Title: Labeo rohita ROHU_020718 – Tubulointerstitial nephritis antigen-like protein [A0A498MW04]

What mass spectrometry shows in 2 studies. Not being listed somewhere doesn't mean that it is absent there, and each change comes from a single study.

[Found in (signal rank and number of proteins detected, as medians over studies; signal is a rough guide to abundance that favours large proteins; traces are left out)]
  intestine — rank 560 of 2000 (1 study)
  kidney — rank 490 of 820 (1 study)
  kidney (Labeo rohita with Edwardsiella tarda) — rank 440 of 660 (1 study)